## Danio rerio khsrp KH-type-splicing regulatory protein [F1QXP8]

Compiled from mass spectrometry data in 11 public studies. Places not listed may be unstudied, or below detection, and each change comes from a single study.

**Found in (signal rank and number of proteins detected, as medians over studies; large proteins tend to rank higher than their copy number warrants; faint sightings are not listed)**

* PAC2 cells	rank 480 of 6400 (1 study)
* larval trunk	rank 580 of 5700 (1 study)
* endothelial cells	rank 370 of 2000 (1 study)
* larva	rank 550 of 3700 (2 studies, 530 to 570)
* embryo	rank 310 of 1000 (2 studies, 220 to 400)
* atrium	rank 890 of 5300 (1 study)
* liver	rank 940 of 5200 (1 study)
* ventricle	rank 980 of 5000 (1 study)
* eye	rank 860 of 2700 (1 study)
* sperm	rank 1700 of 4700 (1 study)